Title: AFM, Afamin in Felis catus

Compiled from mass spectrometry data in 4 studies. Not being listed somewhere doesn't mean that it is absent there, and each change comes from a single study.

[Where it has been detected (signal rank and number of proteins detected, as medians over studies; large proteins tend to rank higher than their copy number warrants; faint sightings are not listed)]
blood serum  no. 37 of 860 (2 studies, 36 to 38)
connective tissue  no. 150 of 1800 (1 study)
renal medulla  no. 320 of 2400 (1 study)
adipose tissue  no. 180 of 350 (1 study)
renal cortex  no. 840 of 2600 (1 study)